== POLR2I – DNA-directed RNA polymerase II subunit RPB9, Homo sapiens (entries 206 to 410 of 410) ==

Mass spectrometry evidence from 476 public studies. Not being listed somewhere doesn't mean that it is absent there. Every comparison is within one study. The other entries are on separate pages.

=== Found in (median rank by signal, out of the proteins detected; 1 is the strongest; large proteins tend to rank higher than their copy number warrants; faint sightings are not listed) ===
- SD-1 cells	no. 3300 of 5700 (1 study)
- A549-hACE2 cells	no. 3600 of 6700 (1 study)
- right atrium	no. 3200 of 5200 (1 study)
- monocyte-derived macrophages	no. 3400 of 5800 (3 studies, 3000 to 3600)
- A375 cells	no. 3700 of 6800 (5 studies, 3000 to 5800)
- MCF10A cells	no. 3800 of 7400 (3 studies, 3600 to 6300)
- KM12 cells	no. 3600 of 6700 (1 study)
- T24 cells	no. 4000 of 7700 (2 studies, 3500 to 4500)
- peripheral blood leukemia cells	no. 3400 of 5700 (2 studies, 3100 to 3700)
- granulosa cells	no. 3200 of 5200 (2 studies, 3000 to 3500)
- A431 cells	no. 4000 of 8000 (2 studies, 3900 to 4200)
- Ewing sarcoma cells	no. 3900 of 7300 (1 study)
- NCI-H2030 cells	no. 4000 of 7900 (1 study)
- MOLM-13 cells	no. 3500 of 5800 (3 studies, 1400 to 4200)
- GP2d cells	no. 3700 of 6700 (1 study)
- cardiac organoids	no. 3300 of 5200 (2 studies, 2300 to 4300)
- RPMI-8226 cells	no. 3600 of 6200 (2 studies, 3200 to 4000)
- BE(2)-C cells	no. 3900 of 7400 (1 study)
- NALM-6 cells	no. 4100 of 8100 (1 study)
- brain microvascular endothelial cells	no. 3300 of 5100 (4 studies, 2700 to 4900)
- A-498 cells	no. 3900 of 7400 (1 study)
- RC-K8 cells	no. 4100 of 7800 (1 study)
- SH-SY5Y cells	no. 4000 of 7500 (11 studies, middle half 3300 to 4100)
- BJ-5ta cells	no. 3700 of 6400 (1 study)
- THP-1 macrophages	no. 3300 of 5200 (4 studies, 3100 to 3500)
- RKO cells	no. 3900 of 7000 (3 studies, 2900 to 4500)
- SET-2 cells	no. 3600 of 5900 (1 study)
- cerebral organoids	no. 3600 of 6100 (5 studies, 2800 to 4100)
- HUVEC	no. 4300 of 8500 (3 studies, 2600 to 4800)
- HepG2 cells	no. 4100 of 7800 (11 studies, middle half 2500 to 4500)
- JJN-3 cells	no. 4300 of 8400 (1 study)
- ME-1 cells	no. 3500 of 5800 (1 study)
- A549 cells (Homo sapiens with Influenza A virus)	no. 4300 of 8600 (3 studies, 3200 to 4500)
- ovarian tumor	no. 4200 of 8100 (2 studies, 3700 to 4700)
- adrenal gland	no. 3700 of 6300 (1 study)
- HT-29 cells	no. 4100 of 7500 (5 studies, 2200 to 4800)
- BT40 cells	no. 3200 of 4600 (1 study)
- U2OS cells	no. 3900 of 6700 (9 studies, middle half 3000 to 4100)
- SW1463 cells	no. 4400 of 8600 (1 study)
- KYSE-270 cells	no. 4300 of 8300 (1 study)
- HEK293T cells (Homo sapiens with Severe acute respiratory syndrome coronavirus 2)	no. 3500 of 5200 (1 study)
- Huh7 cells (Homo sapiens with Severe acute respiratory syndrome coronavirus 2)	no. 4200 of 7600 (1 study)
- iPSC-derived neurons	no. 4300 of 8100 (3 studies, 4000 to 4800)
- iPSC-derived midbrain progenitor cells	no. 3900 of 6700 (1 study)
- cultured adipocytes	no. 3700 of 6000 (1 study)
- pancreatic islets	no. 3500 of 5200 (2 studies, 2400 to 4700)
- U1 cells (Homo sapiens with Human immunodeficiency virus 1)	no. 3900 of 6400 (1 study)
- tumor pericytes	no. 3700 of 5600 (1 study)
- T-REx-293 cells	no. 4700 of 8900 (1 study)
- A549 cells (Homo sapiens with Influenza B virus)	no. 3600 of 5300 (1 study)
- SW1990 cells	no. 4100 of 7000 (1 study)
- NCI-H1975 cells	no. 4400 of 7900 (1 study)
- AGS cells	no. 3600 of 5300 (3 studies, 2400 to 4400)
- LS180 cells	no. 5200 of 11000 (1 study)
- NB1 cells	no. 4600 of 8300 (2 studies, 4200 to 5000)
- MDA-MB-468 cells	no. 4300 of 7400 (2 studies, 2700 to 6000)
- SW480 cells	no. 4700 of 8500 (3 studies, 3500 to 4900)
- TEX cells	no. 4200 of 6800 (1 study)
- SK-MEL-2 cells	no. 4600 of 8000 (1 study)
- HFFF2 cells (Homo sapiens with Human betaherpesvirus 5)	no. 4200 of 6800 (1 study)
- NCI-H929 cells	no. 4700 of 8500 (1 study)
- HEL cells	no. 3800 of 5500 (1 study)
- HaCaT cells	no. 4800 of 9000 (2 studies, 4200 to 5500)
- renal proximal tubular epithelial cells (Homo sapiens with BK polyomavirus)	no. 4100 of 6400 (1 study)
- SK-N-BE(2) cells	no. 4200 of 6600 (2 studies, 3400 to 5000)
- renal proximal tubular epithelial cells	no. 4100 of 6400 (1 study)
- iPSC-derived neural cells	no. 4700 of 8300 (1 study)
- ovarian clear cell carcinoma cells	no. 4100 of 6100 (1 study)
- cancer-associated fibroblasts	no. 4200 of 6400 (1 study)
- MCF7 and T47D cells	no. 4500 of 7400 (1 study)
- TT cells	no. 4700 of 8100 (1 study)
- VCaP cells	no. 4400 of 7100 (1 study)
- mammary xenograft tumor (Homo sapiens with Mus musculus)	no. 4800 of 8100 (1 study)
- H441 cells	no. 4600 of 7600 (3 studies, 1500 to 5000)
- transplanted colon organoids	no. 4300 of 6700 (1 study)
- COR-L24 cells	no. 4900 of 8500 (1 study)
- PC-3 cells	no. 4700 of 7500 (4 studies, 4000 to 5200)
- iPSC-derived dopaminergic neurons	no. 5100 of 8800 (1 study)
- A549 cells (Homo sapiens with Simian adenovirus Y25 with Severe acute respiratory syndrome coronavirus 2)	no. 4300 of 6400 (1 study)
- GAMG cells	no. 4600 of 7400 (1 study)
- iPSC-derived cardiac cells	no. 4500 of 6800 (1 study)
- HFFF-TERT fibroblasts (Homo sapiens with Human betaherpesvirus 5)	no. 4300 of 6200 (1 study)
- HFFF2 cells	no. 4500 of 6700 (1 study)
- GSC456 glioblastoma stem cells	no. 4600 of 7000 (1 study)
- pancreas	no. 4400 of 6400 (1 study)
- glioblastoma cells	no. 4700 of 7200 (3 studies, 1500 to 4700)
- 293T cells	no. 4800 of 7600 (1 study)
- SU.86.86 cells	no. 5000 of 7900 (1 study)
- 293T cells (Homo sapiens with Severe acute respiratory syndrome coronavirus 2)	no. 4900 of 7600 (1 study)
- fibroblasts (Homo sapiens with human cytomegalovirus)	no. 4600 of 6600 (1 study)
- PSN1 cells	no. 5400 of 8900 (1 study)
- WM239A cells	no. 4800 of 7100 (1 study)
- Caco-2 cells	no. 4800 of 7100 (2 studies, 4600 to 5000)
- breast	no. 4900 of 7300 (1 study)
- HFFF-TERT fibroblasts (Homo sapiens with human cytomegalovirus)	no. 4900 of 7300 (1 study)
- iPSC-derived retinal pigment epithelium	no. 5000 of 7600 (1 study)
- T-ALL cells	no. 5000 of 7500 (1 study)
- iPSC-derived astrocytes (Homo sapiens with JC polyomavirus)	no. 5100 of 7600 (1 study)
- 1321N1 cells	no. 6100 of 11000 (1 study)
- head and neck squamous cell carcinoma tumor	no. 5700 of 9200 (1 study)
- Caco-2 cells (Homo sapiens with Severe acute respiratory syndrome coronavirus 2)	no. 5100 of 7400 (1 study)
- KBM-7 cells	no. 5200 of 7500 (1 study)
- OCI-Ly1 cells	no. 5500 of 7900 (1 study)
- foreskin fibroblasts	no. 5900 of 8800 (1 study)
- SK-MEL-28 cells	no. 6600 of 11000 (1 study)
- embryoid bodies	no. 6500 of 9500 (1 study)

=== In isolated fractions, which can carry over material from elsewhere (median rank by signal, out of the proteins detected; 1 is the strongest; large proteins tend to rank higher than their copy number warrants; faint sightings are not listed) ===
- naive pluripotent stem cells, chromatin	no. 1400 of 5600 (1 study)
- foreskin fibroblasts, nucleus	no. 1300 of 4500 (1 study)
- engineered vascular tissue, ECM-enriched extract (guanidine)	no. 2000 of 7800 (1 study)

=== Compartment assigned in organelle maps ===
- nucleus	NCI-H2009 cells, HEK293 cells
- cytosol (UniProt gives nucleus and nucleolus)	U2OS cells

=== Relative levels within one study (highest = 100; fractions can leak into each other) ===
- haematopoietic and lymphoid cancer cell lines 100, urinary tract cancer cells 56, bone cancer cell lines 55, ovary cancer cell lines 53, down to thyroid cancer cells 23
- CAL-51 cells 100, MCF7 cells 86, MDA-MB-157 cells 81, HCC1143 cells 69, down to HCC1419 cells 55
- EOL-1 cells 100, THP-1 cells 96, OCI-AML2 cells 89, U-937 cells 86, down to HL-60 cells 38
- HLE cells 100, Hep3B cells 72, PH5CH hepatocytes 68, Huh7 cells 58, down to PLC/PRF/5 cells 8
- BLM cells 100, MCF7 cells 88, SK-MEL-147 cells 73, LPS141 cells 66, down to SK-MEL-2 cells 40
- HPAC cells 100, PANC-1 cells 45, Panc 10.05 cells 35, AsPC-1 cells 31, down to SW1990 cells 20
- HLE cells 100, Hep3B cells 72, PH5CH-LTm cells 68, PH5CH cells 68, down to PLC/PRF/5 cells 8

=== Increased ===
- IFNγ vs untreated [human HAP1 wild-type cells]: 2-fold (n=3)
- AAV5 triple transfection (72 h) vs mock transfection [human FreeStyle 293-F (HEK293) suspension cells]: 1.7-fold (n=3)
- iPSC 201B7 vs parental dermal fibroblasts [human induced pluripotent stem cells 201B7 vs human dermal fibroblasts HDF1388 in culture]: 1.7-fold (n=3)
- passage 0 vs day 17 of differentiation [human induced pluripotent stem cells differentiated into keratinocytes in culture]: 2.3-fold (n=5)
- activation for 6 h vs unstimulated [human Jurkat T cells]: 1.5-fold (n=3)
- hypoxia (1% O2, 48 h) then 5-day normoxic recovery vs normoxia at day 25 [iPSC-derived kidney organoids at day 25 of differentiation]: 2.2-fold (n=4)
- 100 nM CG-428 (2 h) vs DMSO [human KM-12 colorectal cancer cells]: 1.5-fold (n=3)
- MZ1-resistant vs parental [human SUM159 breast cancer cells]: 2.1-fold (n=4)
- H2O2 (20 min) vs untreated [chromatin fraction of human U2OS cells]: 1.6-fold (n=4)

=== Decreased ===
- influenza A virus infection (18 h) vs mock [human A549 cells]: 1.6-fold (n=3)
- DZNep vs vehicle, mock-infected [primary normal human bronchial epithelial cells (NHBE) grown in culture]: 2.1-fold (n=6)
- SARS-CoV infection vs mock, both vehicle-treated [primary normal human bronchial epithelial cells (NHBE) grown in culture]: 3-fold (n=6)
- SARS-CoV-2 infection vs mock, both vehicle-treated [primary normal human bronchial epithelial cells (NHBE) grown in culture]: 1.9-fold (n=6)
- day 120 vs day 0 of differentiation [human cerebral organoids derived from stem cells]: 1.4-fold (n=4)
- cysteine vs untreated [human cultured cells]: 2.3-fold (n=3)
- HSV-1 infection 36 h vs 0 h [human gingival fibroblasts cultured in vitro]: 1.8-fold (n=3)
- gefitinib-resistant HCC827/GR vs parental HCC827 [human HCC827 lung adenocarcinoma cells]: 1.6-fold (n=3)
- BI03058451 (1 µM, 24 h) vs DMSO [human HEK293 cells]: 2-fold (n=3)
- cycloheximide (100 µg/ml, 24 h) vs DMSO [human HEK293 cells]: 2-fold (n=3)
- CC-885 (1 µM, 24 h) vs DMSO [human HEK293 cells]: 1.9-fold (n=3)
- COX6B1 knockout vs wild type [human HEK293 cells]: 1.6-fold (n=3)
- DMAC1 knockout vs wild type [human HEK293T cells]: 2-fold (n=3)
- MG132 vs DMSO in cysteine-free medium [human HEK293T cells]: 1.7-fold (n=4)
- 14 days on 3D PDMS scaffolds vs day 0 [CD34-positive hematopoietic stem cells from mobilized peripheral blood of healthy donors, expanded in vitro]: 1.6-fold (n=4)
- acetaminophen vs DMSO vehicle [human HepG2 hepatoma cells]: 1.8-fold (n=3)
- ionizing radiation-induced senescence vs proliferating cells [human hTERT RPE-1 retinal pigment epithelial cells]: 2.3-fold (n=4)
- 10 mM FAC with copper vs untreated [human Huh7 hepatoma cells]: 1.7-fold (n=4)
- induced hepatocytes vs iPSCs, both control [induced hepatocytes differentiated from human iPSCs in culture vs human induced pluripotent stem cells]: 2.3-fold (n=5)
- Ngn2-induced neurons (18 days) vs hiPSCs [human hiPSC-derived Ngn2-induced neurons vs human hiPSCs]: 2.5-fold (n=2)
- day 7 of neuronal induction vs undifferentiated iPSCs [human iPSC-derived cells carrying doxycycline-inducible NGN2, cultured feeder-free]: 2-fold (n=3)
- day 14 of neuronal induction vs undifferentiated iPSCs [human iPSC-derived cells carrying doxycycline-inducible NGN2, cultured feeder-free]: 2.7-fold (n=3)
- day 17 of differentiation vs day 0 [human induced pluripotent stem cells differentiated into keratinocytes in culture]: 3.4-fold (n=5)
- day 7 of neuronal differentiation vs undifferentiated iPSCs [human KOLF2.1J iPSCs differentiated into neurons in culture]: 1.7-fold (n=5)
- day 10 of neuronal differentiation vs undifferentiated iPSCs [human KOLF2.1J iPSCs differentiated into neurons in culture]: 1.5-fold (n=5)
- day 14 of neuronal differentiation vs undifferentiated iPSCs [human KOLF2.1J iPSCs differentiated into neurons in culture]: 1.6-fold (n=5)
- day 21 of neuronal differentiation vs undifferentiated iPSCs [human KOLF2.1J iPSCs differentiated into neurons in culture]: 1.7-fold (n=5)
- day 28 of neuronal differentiation vs undifferentiated iPSCs [human KOLF2.1J iPSCs differentiated into neurons in culture]: 2.3-fold (n=5)
- H1N1 (MOI 5, 5 days) vs mock infection [human iPSC-derived (KOLF2.1J) neurons differentiated for 21 days]: 1.8-fold (n=3)
- HSV-1 (MOI 0.1, 5 days) vs mock infection [human iPSC-derived (KOLF2.1J) neurons differentiated for 21 days]: 2-fold (n=3)
- HSV-1 (MOI 1, 5 days) vs mock infection [human iPSC-derived (KOLF2.1J) neurons differentiated for 21 days]: 2.5-fold (n=3)
- day 17 of differentiation vs day 0 iPSCs [human Ff-I01 iPSCs differentiated into hepatocyte-like cells in 2D culture]: 1.6-fold (n=2)
- day 21 of differentiation vs day 0 iPSCs [human Ff-I01 iPSCs differentiated into hepatocyte-like cells in 2D culture]: 2.3-fold (n=3)
- 10 nM R1881 vs ethanol vehicle [human LNCaP cells grown in charcoal-stripped serum medium]: 1.9-fold (n=3)
- compound T (48 h) vs DMSO [human LNCaP cells]: 2.8-fold (n=3)
- day 15 of differentiation vs day 0, wild type [human LUHMES cells differentiated towards neurons in culture]: 1.9-fold (n=3)
- STARD7 shRNA knockdown vs control shRNA [human MCF7 breast cancer cells]: 2.3-fold (n=3)
- tamoxifen-resistant (TAMR) vs parental, both serum-starved and unstimulated [human MCF7 breast cancer cells]: 1.7-fold (n=3)
- palbociclib (7 days) vs DMSO, in serum-containing medium [human MDA-MB-231 breast cancer cells]: 2-fold (n=2)
- palbociclib (7 days) vs DMSO, serum-free medium for the last 24 h [human MDA-MB-231 breast cancer cells]: 1.7-fold (n=3)
- palbociclib (7 days) vs DMSO [serum-free culture medium of human MDA-MB-231 breast cancer cells]: 1.5-fold (n=3)
- 100 nM crenolanib vs DMSO control [human MOLM-14 acute myeloid leukemia cells]: 1.3-fold (n=3)
- wheldone (1 µM, 24 h) vs DMSO [human OV231 ovarian cancer cells]: 1.6-fold (n=3)
- BCL2 inhibitor (72 h) vs DMSO [human high-grade serous ovarian cancer cells]: 2.7-fold (n=3)
- wheldone (1 µM, 24 h) vs DMSO [human OVCAR3 ovarian cancer cells]: 1.6-fold (n=3)
- compound T (48 h) vs DMSO [human PC3 cells]: 1.6-fold (n=3)
- day 18 vs day 0 of neuronal induction, 2D culture [human ReNcell neural stem cells differentiated into neurons]: 1.5-fold (n=2)
- palbociclib alone (enlarged) vs palbociclib plus Torin1 for 6 days [human RPE1 cells arrested in G1 with palbociclib]: 1.5-fold (n=3)
- differentiated vs undifferentiated, wild type [human SH-SY5Y neuroblastoma cells]: 3-fold (n=3)
- differentiation for 10 days vs undifferentiated, wild type [human SH-SY5Y neuroblastoma cells]: 1.9-fold (n=3)
- 2 days after wounding vs 1 day after wounding [full-thickness skin biopsies from leg wounds of healthy older adults]: 1.4-fold (n=14)
- 7 days after wounding vs 1 day after wounding [full-thickness skin biopsies from leg wounds of healthy older adults]: 1.6-fold (n=14)
- MVA infection (12 h) vs mock-infected (12 h) [PMA-differentiated human THP-1 macrophages]: 1.6-fold (n=2)
- MVA infection with cytosine arabinoside (12 h) vs mock-infected (12 h) [PMA-differentiated human THP-1 macrophages]: 1.6-fold (n=2)
- temozolomide for 6 days vs untreated [human U251 glioblastoma cells under continuous temozolomide treatment]: 2-fold (n=5)

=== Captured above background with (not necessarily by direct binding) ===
- GFP-RPB1 pull-down vs blocked beads, UV-irradiated wild-type cells [GFP-Trap pull-downs from human cells expressing GFP-RPB1]: 7.7-fold (n=4)
- DHX15 pull-down vs control IgG [immunoprecipitates from cultured human cells carrying a control Renilla sgRNA]: quantified only in DHX15 IP (n=3)
- SpCas9-Flag pull-down vs negative control pull-down [anti-FLAG pull-downs from human DU145 cells]: quantified only in SpCas9-Flag (n=3)
- BirA*-GR pull-down vs BirA* alone, both with dexamethasone [BioID streptavidin pull-downs of BirA*-GR from human Flp-In T-REx 293 cells vs streptavidin pull-downs of BirA* control from human Flp-In T-REx 293 cells]: quantified only in GR Dex (n=2)
- PIH1D1 BioID vs EGFP BioID, with FBS [streptavidin pull-downs of BioID-labelled proteins from human Flp-In T-REx 293 cells]: quantified only in PIH1D1 FBS (n=3)
- RPAP3 BioID vs EGFP BioID, with FBS [streptavidin pull-downs of BioID-labelled proteins from human Flp-In T-REx 293 cells]: quantified only in RPAP3 FBS (n=3)
- UXT BioID vs EGFP BioID, with FBS [streptavidin pull-downs of BioID-labelled proteins from human Flp-In T-REx 293 cells]: quantified only in UXT FBS (n=3)
- PB2-FLAG virus pull-down vs untagged virus pull-down, in wild-type cells [anti-FLAG pull-downs from human haploid cells infected with influenza A/PR8 virus]: 3.2-fold (n=9)
- wild-type URI1-FLAG pull-down vs empty FLAG vector [anti-FLAG pull-downs from human HEK293T cells]: quantified only in URI1 WT (n=3)
- H1.2 pull-down vs empty beads [Strep-Tactin pull-downs from human HEK293T cell lysate]: 13-fold (n=3)
- 3xFLAG-DIDO3 pull-down vs empty vector [anti-FLAG pull-downs from human HEK293T cells transiently transfected with 3xFLAG constructs]: quantified only in DIDO3 (n=3)
- 3xFLAG-DIDO3 ΔN pull-down vs empty vector [anti-FLAG pull-downs from human HEK293T cells transiently transfected with 3xFLAG constructs]: quantified only in DIDO3 ΔN (n=3)
- MFN2 pull-down vs IgG control pull-down, in wild-type cells [anti-MFN2 immunoprecipitations from human MShef11 embryonic stem cells vs anti-IgG control immunoprecipitations from human MShef11 embryonic stem cells]: 2.4-fold (n=3)
- HA-RPB3 pull-down vs untagged control pull-down [anti-HA pull-downs of the chromatin fraction from human U2OS SPT6-AID cells]: 660-fold (n=3)
- GFP-FAM134B pull-down vs GFP alone [anti-GFP pull-downs from human U2OS cells]: quantified only in FAM134B DMSO (n=3)
- TurboID-TAp53β pull-down vs TurboID alone [streptavidin pull-downs from human U2OS Flp-In T-REx cells expressing TurboID fusions, induced with tetracycline for 24 h]: quantified only in TAp53β (n=3)
- TurboID-Δ133p53α pull-down vs TurboID alone [streptavidin pull-downs from human U2OS Flp-In T-REx cells expressing TurboID fusions, induced with tetracycline for 24 h]: quantified only in Δ133p53α (n=3)

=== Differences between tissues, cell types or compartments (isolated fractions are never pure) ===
- primary adipocytes vs stromal vascular fraction [Homo sapiens]: 2.2-fold lower (n=7)
- nucleus vs cytosol, resting cells [Homo sapiens CD4+ T cells]: 3.7-fold higher (n=3)
- nuclear vs cytoplasmic fraction, mock-infected [Homo sapiens foreskin fibroblasts]: 7.6-fold higher (n=3)
- nuclear fraction vs cytoplasmic fraction [Homo sapiens HEK293F cells]: 4.9-fold higher (n=4)
- HepG2 cells vs PH5CH hepatocytes [Homo sapiens]: 2.9-fold lower (n=3)
- whole adipose tissue vs stromal vascular fraction [Homo sapiens]: 1.6-fold lower (n=7)